**I79_005678, Chromobox protein-like 1, Cricetulus griseus**

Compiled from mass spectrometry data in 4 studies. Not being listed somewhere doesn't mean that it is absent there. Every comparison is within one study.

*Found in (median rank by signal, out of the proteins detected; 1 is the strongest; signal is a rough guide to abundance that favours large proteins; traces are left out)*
- CHO-K1 cells  #1700 of 4400 (3 studies, 930 to 2400)
- CHO-K1GS cells  #2900 of 4700 (1 study)

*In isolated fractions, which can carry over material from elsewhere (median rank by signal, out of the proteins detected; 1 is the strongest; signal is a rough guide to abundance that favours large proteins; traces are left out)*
- CHO cells, subcellular fractions pooled  #1100 of 4600 (1 study)

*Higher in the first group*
- Chinese hamster ovary CHO-K1 cells | ArtB subunit (7.25 µg/ml, 4 h) vs buffer | 1.6x (n=4)